Title: Homo sapiens EN2 (Homeobox protein engrailed-2) [P19622]

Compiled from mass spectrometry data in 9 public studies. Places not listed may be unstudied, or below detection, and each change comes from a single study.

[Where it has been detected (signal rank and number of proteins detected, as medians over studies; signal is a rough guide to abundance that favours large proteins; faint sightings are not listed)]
  testis | #1400 of 2000 (1 study)
  SK-MEL-239 cells | #2200 of 4700 (1 study)
  HEK293T cells | #4100 of 7600 (3 studies, 2800 to 6100)
  Flp-In T-REx 293 cells | #4500 of 8300 (1 study)

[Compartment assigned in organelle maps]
  nucleus | HEK293 cells

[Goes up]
  human HEK293T cells | chronic heat stress 39 °C for 1 day vs 37 °C, wild type | 1.6-fold (n=3)
  human HEK293T cells | MG132 vs DMSO in cysteine-free medium | 1.8-fold (n=4)
  formalin-fixed paraffin-embedded testis biopsies from men with azoospermia | Sertoli cell only syndrome vs obstructive azoospermia with normal spermatogenesis | 2-fold (n=9)

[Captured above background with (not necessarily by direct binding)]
  pull-downs with recombinant AMP-Rlig1 from lysates of human HEK293 Rlig1-knockout cells vs pull-downs with beads alone from lysates of human HEK293 Rlig1-knockout cells | AMP-Rlig1 pull-down vs bead control, menadione-treated cells | quantified only in AMP-Rlig1 (n=3)
  pull-downs with recombinant K57A-Rlig1 from lysates of human HEK293 Rlig1-knockout cells vs pull-downs with beads alone from lysates of human HEK293 Rlig1-knockout cells | K57A-Rlig1 pull-down vs bead control, menadione-treated cells | quantified only in K57A-Rlig1 (n=3)